## Multifunctional methyltransferase subunit TRM112-like protein (I79_019749) in Cricetulus griseus

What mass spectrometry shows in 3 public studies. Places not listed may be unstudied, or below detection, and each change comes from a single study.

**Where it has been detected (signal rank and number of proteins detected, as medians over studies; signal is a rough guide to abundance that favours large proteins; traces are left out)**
CHO-K1 cells; #1700 of 5000 (2 studies, 800 to 2500)
CHO-K1GS cells; #1700 of 4700 (1 study)

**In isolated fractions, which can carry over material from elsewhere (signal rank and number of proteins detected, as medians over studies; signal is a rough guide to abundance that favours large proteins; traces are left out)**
CHO cells, subcellular fractions pooled; #1300 of 4600 (1 study)